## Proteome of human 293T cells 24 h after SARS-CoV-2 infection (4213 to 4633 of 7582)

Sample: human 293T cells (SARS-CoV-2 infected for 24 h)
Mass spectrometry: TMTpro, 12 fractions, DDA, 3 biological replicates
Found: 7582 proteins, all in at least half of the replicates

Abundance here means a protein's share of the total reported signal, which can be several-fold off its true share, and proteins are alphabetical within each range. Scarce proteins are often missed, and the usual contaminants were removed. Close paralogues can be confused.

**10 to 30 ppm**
symbol	description	matched_species
7a	ORF7a protein	Severe acute respiratory syndrome coronavirus 2
AADAC	Arylacetamide deacetylase	Homo sapiens
ABCB6	ATP-binding cassette sub-family B member 6	Homo sapiens
ACAD10	Acyl-CoA dehydrogenase family member 10	Homo sapiens
ACAD8	Isobutyryl-CoA dehydrogenase, mitochondrial	Homo sapiens
ACADS	Short-chain specific acyl-CoA dehydrogenase, mitochondrial	Homo sapiens
ACBD6	Acyl-CoA-binding domain-containing protein 6	Homo sapiens
ACSF3	Malonate--CoA ligase ACSF3, mitochondrial	Homo sapiens
ADD2	Beta-adducin	Homo sapiens
AFG2B	ATPase family gene 2 protein homolog B	Homo sapiens
AGA	N(4)-(beta-N-acetylglucosaminyl)-L-asparaginase	Homo sapiens
AHCYL2	Adenosylhomocysteinase 3	Homo sapiens
AKAP10	A-kinase anchor protein 10, mitochondrial	Homo sapiens
AKT1S1	Proline-rich AKT1 substrate 1	Homo sapiens
ALG11	GDP-Man:Man(3)GlcNAc(2)-PP-Dol alpha-1,2-mannosyltransferase	Homo sapiens
ALG9	Alpha-1,2-mannosyltransferase ALG9	Homo sapiens
AMDHD2	N-acetylglucosamine-6-phosphate deacetylase	Homo sapiens
ANAPC10	Anaphase-promoting complex subunit 10	Homo sapiens
ANAPC16	Anaphase-promoting complex subunit 16	Homo sapiens
ANKZF1	tRNA endonuclease ANKZF1	Homo sapiens
APLP2	Amyloid beta precursor like protein 2	Homo sapiens
APPL1	DCC-interacting protein 13-alpha	Homo sapiens
ARHGEF18	Rho guanine nucleotide exchange factor 18	Homo sapiens
ARID1B	AT-rich interactive domain-containing protein 1B	Homo sapiens
ARID4B	AT-rich interactive domain-containing protein 4B	Homo sapiens
ARL14EP	ARL14 effector protein	Homo sapiens
ARL2BP	ADP-ribosylation factor-like protein 2-binding protein	Homo sapiens
ARL6IP4	ADP-ribosylation factor-like protein 6-interacting protein 4	Homo sapiens
ASDURF	ASNSD1 upstream open reading frame protein	Homo sapiens
ATAT1	Alpha-tubulin N-acetyltransferase 1	Homo sapiens
ATF2	Cyclic AMP-dependent transcription factor ATF-2	Homo sapiens
ATF7IP	Activating transcription factor 7-interacting protein 1	Homo sapiens
ATG16L1	Autophagy-related protein 16-1	Homo sapiens
ATG9A	Autophagy-related protein 9A	Homo sapiens
ATR	Serine/threonine-protein kinase ATR	Homo sapiens
ATRAID	All-trans retinoic acid-induced differentiation factor	Homo sapiens
AZGP1	Zinc-alpha-2-glycoprotein	Homo sapiens
B3GAT3	Galactosylgalactosylxylosylprotein 3-beta-glucuronosyltransferase 3	Homo sapiens
B4GALT1	Beta-1,4-galactosyltransferase 1	Homo sapiens
BCKDK	Branched-chain alpha-ketoacid dehydrogenase kinase	Homo sapiens
BEND3	BEN domain-containing protein 3	Homo sapiens
BET1L	BET1-like protein	Homo sapiens
BIN1	Myc box-dependent-interacting protein 1	Homo sapiens
BLTP3B	Bridge-like lipid transfer protein family member 3B	Homo sapiens
BRAP	BRCA1-associated protein	Homo sapiens
BRD7	Bromodomain-containing protein 7	Homo sapiens
BRI3BP	BRI3-binding protein	Homo sapiens
BRMS1	Breast cancer metastasis-suppressor 1	Homo sapiens
BRPF1	Peregrin	Homo sapiens
BTBD2	BTB/POZ domain-containing protein 2	Homo sapiens
C3orf38	Uncharacterized protein C3orf38	Homo sapiens
C5orf22	UPF0489 protein C5orf22	Homo sapiens
CABIN1	Calcineurin-binding protein cabin-1	Homo sapiens
CACTIN	Splicing factor Cactin	Homo sapiens
CANT1	Soluble calcium-activated nucleotidase 1	Homo sapiens
CAPN7	Calpain-7	Homo sapiens
CARMIL1	F-actin-uncapping protein LRRC16A	Homo sapiens
CASP2	Caspase-2	Homo sapiens
CASP6	Caspase-6	Homo sapiens
CBLL1	E3 ubiquitin-protein ligase Hakai	Homo sapiens
CBR4	3-oxoacyl-[acyl-carrier-protein] reductase	Homo sapiens
CBX2	Chromobox protein homolog 2	Homo sapiens
CC2D1B	Coiled-coil and C2 domain-containing protein 1B	Homo sapiens
CCDC117	Coiled-coil domain-containing protein 117	Homo sapiens
CCNH	Cyclin-H	Homo sapiens
CCNYL1	Cyclin-Y-like protein 1	Homo sapiens
CDCA3	Cell division cycle-associated protein 3	Homo sapiens
CDH17	Cadherin-17	Homo sapiens
CDKN2A	Cyclin-dependent kinase inhibitor 2A	Homo sapiens
CDS2	Phosphatidate cytidylyltransferase 2	Homo sapiens
CENPU	Centromere protein U	Homo sapiens
CEP43	Centrosomal protein 43	Homo sapiens
CEP78	Centrosomal protein of 78 kDa	Homo sapiens
CEP85	Centrosomal protein of 85 kDa	Homo sapiens
CERS4	Ceramide synthase 4	Homo sapiens
CFI	Complement factor I	Homo sapiens
CHML	Rab proteins geranylgeranyltransferase component A 2	Homo sapiens
CHST14	Carbohydrate sulfotransferase 14	Homo sapiens
CISD3	CDGSH iron-sulfur domain-containing protein 3, mitochondrial	Homo sapiens
CLASRP	CLK4-associating serine/arginine rich protein	Homo sapiens
CLDN6	Claudin-6	Homo sapiens
CLDND1	Claudin domain-containing protein 1	Homo sapiens
CNOT7	CCR4-NOT transcription complex subunit 7	Homo sapiens
COLEC12	Collectin-12	Homo sapiens
COMMD9	COMM domain-containing protein 9	Homo sapiens
COX19	Cytochrome c oxidase assembly protein COX19	Homo sapiens
CPNE2	Copine-2	Homo sapiens
CREBBP	CREB-binding protein	Homo sapiens
CSNK1D	Casein kinase I isoform delta	Homo sapiens
CSTF2T	Cleavage stimulation factor subunit 2 tau variant	Homo sapiens
CUL7	Cullin-7	Homo sapiens
CUSTOS	Protein CUSTOS	Homo sapiens
CWC25	Pre-mRNA-splicing factor CWC25 homolog	Homo sapiens
CWF19L2	CWF19-like protein 2	Homo sapiens
DAB2	Disabled homolog 2	Homo sapiens
DCTN3	Dynactin subunit 3	Homo sapiens
DENND4A	C-myc promoter-binding protein	Homo sapiens
DGCR8	Microprocessor complex subunit DGCR8	Homo sapiens
DHPS	Deoxyhypusine synthase	Homo sapiens
DHX34	Probable ATP-dependent RNA helicase DHX34	Homo sapiens
DHX40	Probable ATP-dependent RNA helicase DHX40	Homo sapiens
DIAPH2	Protein diaphanous homolog 2	Homo sapiens
DMXL1	DmX-like protein 1	Homo sapiens
DNAJC5	DnaJ homolog subfamily C member 5	Homo sapiens
DOCK4	Dedicator of cytokinesis protein 4	Homo sapiens
DPY19L1	Protein C-mannosyl-transferase DPY19L1	Homo sapiens
DRAP1	Dr1-associated corepressor	Homo sapiens
DTNBP1	Dysbindin	Homo sapiens
DUSP12	Dual specificity protein phosphatase 12	Homo sapiens
DUSP9	Dual specificity protein phosphatase 9	Homo sapiens
ECT2	Protein ECT2	Homo sapiens
EDRF1	Erythroid differentiation-related factor 1	Homo sapiens
EI24	Etoposide-induced protein 2.4 homolog	Homo sapiens
ELOVL5	Very long chain fatty acid elongase 5	Homo sapiens
EMC10	ER membrane protein complex subunit 10	Homo sapiens
EMC4	ER membrane protein complex subunit 4	Homo sapiens
EPCAM	Epithelial cell adhesion molecule	Homo sapiens
ERG28	Ergosterol biosynthetic protein 28 homolog	Homo sapiens
ERGIC2	Endoplasmic reticulum-Golgi intermediate compartment protein 2	Homo sapiens
EXT2	Exostosin-2	Homo sapiens
F8A1	40-kDa huntingtin-associated protein	Homo sapiens
FAM83D	Protein FAM83D	Homo sapiens
FARP2	FERM, ARHGEF and pleckstrin domain-containing protein 2	Homo sapiens
FBLIM1	Filamin-binding LIM protein 1	Homo sapiens
FBXL12	F-box/LRR-repeat protein 12	Homo sapiens
FBXO28	F-box only protein 28	Homo sapiens
FBXO3	F-box only protein 3	Homo sapiens
FKBP14	Peptidyl-prolyl cis-trans isomerase FKBP14	Homo sapiens
FLRT3	Leucine-rich repeat transmembrane protein FLRT3	Homo sapiens
FLVCR1	Choline/ethanolamine transporter FLVCR1	Homo sapiens
FNBP1	Formin-binding protein 1	Homo sapiens
FRA10AC1	Protein FRA10AC1	Homo sapiens
FRAS1	Extracellular matrix organizing protein FRAS1	Homo sapiens
FRRS1	Ferric-chelate reductase 1	Homo sapiens
FRYL	Protein furry homolog-like	Homo sapiens
FTSJ1	tRNA (cytidine(32)/guanosine(34)-2'-O)-methyltransferase	Homo sapiens
FUT8	Alpha-(1,6)-fucosyltransferase	Homo sapiens
GAB1	GRB2-associated-binding protein 1	Homo sapiens
GCA	Grancalcin	Homo sapiens
GCFC2	Intron Large complex component GCFC2	Homo sapiens
GDAP1	Ganglioside-induced differentiation-associated protein 1	Homo sapiens
GLMP	Glycosylated lysosomal membrane protein	Homo sapiens
GLUD2	Glutamate dehydrogenase 2, mitochondrial	Homo sapiens
GMNN	Geminin	Homo sapiens
GNAI1	Guanine nucleotide-binding protein G(i) subunit alpha-1	Homo sapiens
GOSR2	Golgi SNAP receptor complex member 2	Homo sapiens
GPALPP1	GPALPP motifs-containing protein 1	Homo sapiens
GPN1	GPN-loop GTPase 1	Homo sapiens
GPR89B	Golgi pH regulator B	Homo sapiens
GSN	Gelsolin	Homo sapiens
GSTCD	Glutathione S-transferase C-terminal domain-containing protein	Homo sapiens
GTF2E1	General transcription factor IIE subunit 1	Homo sapiens
GTF2H1	General transcription factor IIH subunit 1	Homo sapiens
GTF2H2	General transcription factor IIH subunit 2	Homo sapiens
H2BC12	Histone H2B type 1-K	Homo sapiens
HDHD3	Haloacid dehalogenase-like hydrolase domain-containing protein 3	Homo sapiens
HEATR5A	HEAT repeat-containing protein 5A	Homo sapiens
HIF1AN	Hypoxia-inducible factor 1-alpha inhibitor	Homo sapiens
HIKESHI	Protein Hikeshi	Homo sapiens
HMGN4	High mobility group nucleosome-binding domain-containing protein 4	Homo sapiens
HNMT	Histamine N-methyltransferase	Homo sapiens
HOMER1	Homer protein homolog 1	Homo sapiens
HSF1	Heat shock factor protein 1	Homo sapiens
HSPA12A	Heat shock 70 kDa protein 12A	Homo sapiens
IAH1	Isoamyl acetate-hydrolyzing esterase 1 homolog	Homo sapiens
IFIT5	Interferon-induced protein with tetratricopeptide repeats 5	Homo sapiens
IGSF1	Immunoglobulin superfamily member 1	Homo sapiens
IKBKB	Inhibitor of nuclear factor kappa-B kinase subunit beta	Homo sapiens
IKBKG	NF-kappa-B essential modulator	Homo sapiens
IMPDH1	Inosine-5'-monophosphate dehydrogenase 1	Homo sapiens
INO80	Chromatin-remodeling ATPase INO80	Homo sapiens
INPP5K	Inositol polyphosphate 5-phosphatase K	Homo sapiens
IRF3	Interferon regulatory factor 3	Homo sapiens
ISCA2	Iron-sulfur cluster assembly 2 homolog, mitochondrial	Homo sapiens
ISG15	Ubiquitin-like protein ISG15	Homo sapiens
ITGA1	Integrin alpha-1	Homo sapiens
ITGA2	Integrin alpha-2	Homo sapiens
ITPK1	Inositol-tetrakisphosphate 1-kinase	Homo sapiens
ITPRID2	Protein ITPRID2	Homo sapiens
ITSN2	Intersectin-2	Homo sapiens
KANSL3	KAT8 regulatory NSL complex subunit 3	Homo sapiens
KATNA1	Katanin p60 ATPase-containing subunit A1	Homo sapiens
KCTD3	BTB/POZ domain-containing protein KCTD3	Homo sapiens
KCTD5	BTB/POZ domain-containing protein KCTD5	Homo sapiens
KDM4A	Lysine-specific demethylase 4A	Homo sapiens
KDM5A	Lysine-specific demethylase 5A	Homo sapiens
KDM5C	Lysine-specific demethylase 5C	Homo sapiens
KHDC4	KH homology domain-containing protein 4	Homo sapiens
KIAA0319L	Dyslexia-associated protein KIAA0319-like protein	Homo sapiens
KLF16	Krueppel-like factor 16	Homo sapiens
KLHDC4	Kelch domain-containing protein 4	Homo sapiens
LAMA5	Laminin subunit alpha-5	Homo sapiens
LDAH	Lipid droplet-associated hydrolase	Homo sapiens
LPGAT1	Acyl-CoA:lysophosphatidylglycerol acyltransferase 1	Homo sapiens
LRIF1	Ligand-dependent nuclear receptor-interacting factor 1	Homo sapiens
LSM5	U6 snRNA-associated Sm-like protein LSm5	Homo sapiens
LSR	Lipolysis-stimulated lipoprotein receptor	Homo sapiens
MAGED1	Melanoma-associated antigen D1	Homo sapiens
MAP7	Ensconsin	Homo sapiens
MAX	Protein max	Homo sapiens
MED20	Mediator of RNA polymerase II transcription subunit 20	Homo sapiens
MED25	Mediator of RNA polymerase II transcription subunit 25	Homo sapiens
MED4	Mediator of RNA polymerase II transcription subunit 4	Homo sapiens
MED6	Mediator of RNA polymerase II transcription subunit 6	Homo sapiens
MEMO1	Protein MEMO1	Homo sapiens
METTL13	eEF1A lysine and N-terminal methyltransferase	Homo sapiens
METTL16	RNA N(6)-adenosine-methyltransferase METTL16	Homo sapiens
METTL2B	tRNA N(3)-cytidine methyltransferase METTL2B	Homo sapiens
MEX3A	RNA-binding protein MEX3A	Homo sapiens
MFSD10	Major facilitator superfamily domain-containing protein 10	Homo sapiens
MID1IP1	Mid1-interacting protein 1	Homo sapiens
MLH1	DNA mismatch repair protein Mlh1	Homo sapiens
MOCS3	Adenylyltransferase and sulfurtransferase MOCS3	Homo sapiens
MPDZ	Multiple PDZ domain protein	Homo sapiens
MPV17L2	Mpv17-like protein 2	Homo sapiens
MRFAP1	MORF4 family-associated protein 1	Homo sapiens
MRPL55	Large ribosomal subunit protein mL55	Homo sapiens
MRS2	Magnesium transporter MRS2 homolog, mitochondrial	Homo sapiens
MTERF3	Transcription termination factor 3, mitochondrial	Homo sapiens
MTG2	Mitochondrial ribosome-associated GTPase 2	Homo sapiens
MTM1	Myotubularin	Homo sapiens
MTNAP1	Mitochondrial nucleoid-associated protein 1	Homo sapiens
MTRR	Methionine synthase reductase	Homo sapiens
MYO19	Unconventional myosin-XIX	Homo sapiens
N4BP1	NEDD4-binding protein 1	Homo sapiens
NAA16	N-alpha-acetyltransferase 16, NatA auxiliary subunit	Homo sapiens
NAA35	N-alpha-acetyltransferase 35, NatC auxiliary subunit	Homo sapiens
NCAM1	Neural cell adhesion molecule 1	Homo sapiens
NCAPH2	Condensin-2 complex subunit H2	Homo sapiens
NCS1	Neuronal calcium sensor 1	Homo sapiens
NEDD1	Protein NEDD1	Homo sapiens
NFKB2	Nuclear factor NF-kappa-B p100 subunit	Homo sapiens
NFYC	Nuclear transcription factor Y subunit gamma	Homo sapiens
NGLY1	Peptide-N(4)-(N-acetyl-beta-glucosaminyl)asparagine amidase	Homo sapiens
NIT1	Deaminated glutathione amidase	Homo sapiens
NLRC4	NLR family CARD domain-containing protein 4	Homo sapiens
NMNAT1	Nicotinamide/nicotinic acid mononucleotide adenylyltransferase 1	Homo sapiens
NOTCH2	Neurogenic locus notch homolog protein 2	Homo sapiens
NR3C1	Glucocorticoid receptor	Homo sapiens
NUDT12	NAD-capped RNA hydrolase NUDT12	Homo sapiens
NUDT4	Diphosphoinositol polyphosphate phosphohydrolase 2	Homo sapiens
NXT1	NTF2-related export protein 1	Homo sapiens
OGFOD3	2-oxoglutarate and iron-dependent oxygenase domain-containing protein 3	Homo sapiens
ORM1	Alpha-1-acid glycoprotein 1	Homo sapiens
OTUD6B	Deubiquitinase OTUD6B	Homo sapiens
PAIP2	Polyadenylate-binding protein-interacting protein 2	Homo sapiens
PAPOLG	Poly(A) polymerase gamma	Homo sapiens
PARG	Poly(ADP-ribose) glycohydrolase	Homo sapiens
PARVA	Alpha-parvin	Homo sapiens
PATZ1	POZ-, AT hook-, and zinc finger-containing protein 1	Homo sapiens
PAXIP1	PAX-interacting protein 1	Homo sapiens
PCDH7	Protocadherin-7	Homo sapiens
PCLAF	PCNA-associated factor	Homo sapiens
PDF	Peptide deformylase, mitochondrial	Homo sapiens
PDXK	Pyridoxal kinase	Homo sapiens
PEX19	Peroxisomal biogenesis factor 19	Homo sapiens
PHKB	Phosphorylase b kinase regulatory subunit beta	Homo sapiens
PI4K2B	Phosphatidylinositol 4-kinase type 2-beta	Homo sapiens
PIBF1	Progesterone-induced-blocking factor 1	Homo sapiens
PIGA	Phosphatidylinositol N-acetylglucosaminyltransferase subunit A	Homo sapiens
PIK3R2	Phosphatidylinositol 3-kinase regulatory subunit beta	Homo sapiens
PIP4K2B	Phosphatidylinositol 5-phosphate 4-kinase type-2 beta	Homo sapiens
PISD	Phosphatidylserine decarboxylase proenzyme, mitochondrial	Homo sapiens
PLD1	Phospholipase D1	Homo sapiens
PLXNB1	Plexin-B1	Homo sapiens
POLG	DNA polymerase subunit gamma-1	Homo sapiens
POLR2J	DNA-directed RNA polymerase II subunit RPB11-a	Homo sapiens
POLR3G	DNA-directed RNA polymerase III subunit RPC7	Homo sapiens
POMGNT2	Protein O-linked-mannose beta-1,4-N-acetylglucosaminyltransferase 2	Homo sapiens
POU3F3	POU domain, class 3, transcription factor 3	Homo sapiens
PPP1R9A	Neurabin-1	Homo sapiens
PPP4R3B	Serine/threonine-protein phosphatase 4 regulatory subunit 3B	Homo sapiens
PRAF2	PRA1 family protein 2	Homo sapiens
PRR12	Proline-rich protein 12	Homo sapiens
PSEN1	Presenilin-1	Homo sapiens
PTDSS2	Phosphatidylserine synthase 2	Homo sapiens
PTGR3	Prostaglandin reductase 3	Homo sapiens
PXMP2	Peroxisomal membrane protein 2	Homo sapiens
RAB11FIP5	Rab11 family-interacting protein 5	Homo sapiens
RAB29	Ras-related protein Rab-7L1	Homo sapiens
RAB32	Ras-related protein Rab-32	Homo sapiens
RAB3B	Ras-related protein Rab-3B	Homo sapiens
RABGEF1	Rab5 GDP/GTP exchange factor	Homo sapiens
RALBP1	RalA-binding protein 1	Homo sapiens
RANBP10	Ran-binding protein 10	Homo sapiens
RANBP6	Ran-binding protein 6	Homo sapiens
RAP2B	Ras-related protein Rap-2b	Homo sapiens
RAPGEF6	Rap guanine nucleotide exchange factor 6	Homo sapiens
RB1CC1	RB1-inducible coiled-coil protein 1	Homo sapiens
RBM33	RNA-binding protein 33	Homo sapiens
RBM47	RNA-binding protein 47	Homo sapiens
RBM7	RNA-binding protein 7	Homo sapiens
RBMXL1	RNA binding motif protein, X-linked-like-1	Homo sapiens
RBSN	Rabenosyn-5	Homo sapiens
REEP4	Receptor expression-enhancing protein 4	Homo sapiens
REEP6	Receptor expression-enhancing protein 6	Homo sapiens
RIOK2	Serine/threonine-protein kinase RIO2	Homo sapiens
RIPOR1	Rho family-interacting cell polarization regulator 1	Homo sapiens
RMC1	Regulator of MON1-CCZ1 complex	Homo sapiens
RMND5A	E3 ubiquitin-protein transferase RMND5A	Homo sapiens
RNASEH2C	Ribonuclease H2 subunit C	Homo sapiens
RNF14	E3 ubiquitin-protein ligase RNF14	Homo sapiens
RPL22L1	Ribosomal protein eL22-like	Homo sapiens
RPP14	Ribonuclease P protein subunit p14	Homo sapiens
RPP25L	Ribonuclease P protein subunit p25-like protein	Homo sapiens
RPS27L	Ribosomal protein eS27-like	Homo sapiens
RRAS	Ras-related protein R-Ras	Homo sapiens
RRM2B	Ribonucleoside-diphosphate reductase subunit M2 B	Homo sapiens
RRN3	RNA polymerase I-specific transcription initiation factor RRN3	Homo sapiens
RTN3	Reticulon-3	Homo sapiens
RWDD1	RWD domain-containing protein 1	Homo sapiens
RXRB	Retinoic acid receptor RXR-beta	Homo sapiens
S100P	Protein S100-P	Homo sapiens
SAP130	Histone deacetylase complex subunit SAP130	Homo sapiens
SARAF	Store-operated calcium entry-associated regulatory factor	Homo sapiens
SATB2	DNA-binding protein SATB2	Homo sapiens
SCAMP2	Secretory carrier-associated membrane protein 2	Homo sapiens
SDHD	Succinate dehydrogenase [ubiquinone] cytochrome b small subunit, mitochondrial	Homo sapiens
SEC11C	Signal peptidase complex catalytic subunit SEC11C	Homo sapiens
SELENOS	Selenoprotein S	Homo sapiens
SEPTIN10	Septin-10	Homo sapiens
SH3BP4	SH3 domain-binding protein 4	Homo sapiens
SHC1	SHC-transforming protein 1	Homo sapiens
SIPA1L1	Signal-induced proliferation-associated 1-like protein 1	Homo sapiens
SIX1	Homeobox protein SIX1	Homo sapiens
SLAIN1	SLAIN motif-containing protein 1	Homo sapiens
SLC20A2	Sodium-dependent phosphate transporter 2	Homo sapiens
SLC25A18	Mitochondrial glutamate carrier 2	Homo sapiens
SLC25A26	Mitochondrial S-adenosylmethionine carrier protein	Homo sapiens
SLC38A10	Solute carrier family 38 member 10	Homo sapiens
SLC4A7	Sodium bicarbonate cotransporter 3	Homo sapiens
SLC5A6	Sodium-dependent multivitamin transporter	Homo sapiens
SLC6A15	Sodium-dependent neutral amino acid transporter B(0)AT2	Homo sapiens
SLMAP	Sarcolemmal membrane-associated protein	Homo sapiens
SMAP2	Stromal membrane-associated protein 2	Homo sapiens
SMG9	Nonsense-mediated mRNA decay factor SMG9	Homo sapiens
SNUPN	Snurportin-1	Homo sapiens
SNX18	Sorting nexin-18	Homo sapiens
SNX33	Sorting nexin-33	Homo sapiens
SPG7	Mitochondrial inner membrane m-AAA protease component paraplegin	Homo sapiens
SPINK1	Serine protease inhibitor Kazal-type 1	Homo sapiens
SPPL2A	Signal peptide peptidase-like 2A	Homo sapiens
SRA1	Steroid receptor RNA activator 1	Homo sapiens
SRC	Proto-oncogene tyrosine-protein kinase Src	Homo sapiens
SRGAP2	SLIT-ROBO Rho GTPase-activating protein 2	Homo sapiens
STARD7	StAR-related lipid transfer protein 7, mitochondrial	Homo sapiens
STK10	Serine/threonine-protein kinase 10	Homo sapiens
STK11IP	Serine/threonine-protein kinase 11-interacting protein	Homo sapiens
STX17	Syntaxin-17	Homo sapiens
SUDS3	Sin3 histone deacetylase corepressor complex component SDS3	Homo sapiens
SYNE1	Nesprin-1	Homo sapiens
SYP	Synaptophysin	Homo sapiens
SYVN1	E3 ubiquitin-protein ligase synoviolin	Homo sapiens
TAF7	Transcription initiation factor TFIID subunit 7	Homo sapiens
TAX1BP3	Tax1-binding protein 3	Homo sapiens
TBC1D23	TBC1 domain family member 23	Homo sapiens
TDP1	Tyrosyl-DNA phosphodiesterase 1	Homo sapiens
TDRD7	Tudor domain-containing protein 7	Homo sapiens
TDRKH	Tudor and KH domain-containing protein	Homo sapiens
TENM3	Teneurin-3	Homo sapiens
TEX30	Testis-expressed protein 30	Homo sapiens
TFAP2A	Transcription factor AP-2-alpha	Homo sapiens
THAP11	THAP domain-containing protein 11	Homo sapiens
THBS1	Thrombospondin-1	Homo sapiens
TLN2	Talin-2	Homo sapiens
TMED8	Protein TMED8	Homo sapiens
TMEM120A	Transmembrane protein 120A	Homo sapiens
TMEM177	Transmembrane protein 177	Homo sapiens
TMEM237	Transmembrane protein 237	Homo sapiens
TOM1L2	TOM1-like protein 2	Homo sapiens
TOP3B	DNA topoisomerase 3-beta-1	Homo sapiens
TOR3A	Torsin-3A	Homo sapiens
TPM1	Tropomyosin alpha-1 chain	Homo sapiens
TPRG1L	Tumor protein p63-regulated gene 1-like protein	Homo sapiens
TRAF2	TNF receptor-associated factor 2	Homo sapiens
TRAPPC1	Trafficking protein particle complex subunit 1	Homo sapiens
TRAPPC12	Trafficking protein particle complex subunit 12	Homo sapiens
TRIM26	Tripartite motif-containing protein 26	Homo sapiens
TRIM27	Zinc finger protein RFP	Homo sapiens
TRMT2A	tRNA (uracil-5-)-methyltransferase homolog A	Homo sapiens
TSC2	Tuberin	Homo sapiens
TSC22D2	TSC22 domain family protein 2	Homo sapiens
TTC28	Tetratricopeptide repeat protein 28	Homo sapiens
TTC39C	Tetratricopeptide repeat protein 39C	Homo sapiens
TTC9C	Tetratricopeptide repeat protein 9C	Homo sapiens
TTI1	TELO2-interacting protein 1 homolog	Homo sapiens
TUBB8	Tubulin beta-8 chain	Homo sapiens
TYW1	S-adenosyl-L-methionine-dependent tRNA 4-demethylwyosine synthase TYW1	Homo sapiens
UBAC1	Ubiquitin-associated domain-containing protein 1	Homo sapiens
UBE2G2	Ubiquitin-conjugating enzyme E2 G2	Homo sapiens
UBE2H	Ubiquitin-conjugating enzyme E2 H	Homo sapiens
UBE2J2	Ubiquitin-conjugating enzyme E2 J2	Homo sapiens
UBN1	Ubinuclein-1	Homo sapiens
UBP1	Upstream-binding protein 1	Homo sapiens
UBXN6	UBX domain-containing protein 6	Homo sapiens
UGT1A6	UDP-glucuronosyltransferase 1A6	Homo sapiens
USP28	Ubiquitin carboxyl-terminal hydrolase 28	Homo sapiens
VAMP8	Vesicle-associated membrane protein 8	Homo sapiens
VAV2	Guanine nucleotide exchange factor VAV2	Homo sapiens
VEZT	Vezatin	Homo sapiens
VPS26B	Vacuolar protein sorting-associated protein 26B	Homo sapiens
VPS28	Vacuolar protein sorting-associated protein 28 homolog	Homo sapiens
VPS39	Vam6/Vps39-like protein	Homo sapiens
WASH2P	WAS protein family homolog 2	Homo sapiens
WASHC3	WASH complex subunit 3	Homo sapiens
WBP2	WW domain-binding protein 2	Homo sapiens
WDR44	WD repeat-containing protein 44	Homo sapiens
WEE1	Wee1-like protein kinase	Homo sapiens
XIAP	E3 ubiquitin-protein ligase XIAP	Homo sapiens
YBEY	Endoribonuclease YbeY	Homo sapiens
YIPF5	Protein YIPF5	Homo sapiens
YOD1	Ubiquitin thioesterase OTU1	Homo sapiens
ZC3HAV1L	Zinc finger CCCH-type antiviral protein 1-like	Homo sapiens
ZCCHC17	Zinc finger CCHC domain-containing protein 17	Homo sapiens
ZCRB1	Zinc finger CCHC-type and RNA-binding motif-containing protein 1	Homo sapiens
ZKSCAN8	Zinc finger protein with KRAB and SCAN domains 8	Homo sapiens
ZNF346	Zinc finger protein 346	Homo sapiens
ZNF44	Zinc finger protein 44	Homo sapiens
ZNF451	E3 SUMO-protein ligase ZNF451	Homo sapiens
ZNF592	Zinc finger protein 592	Homo sapiens
ZNHIT1	Zinc finger HIT domain-containing protein 1	Homo sapiens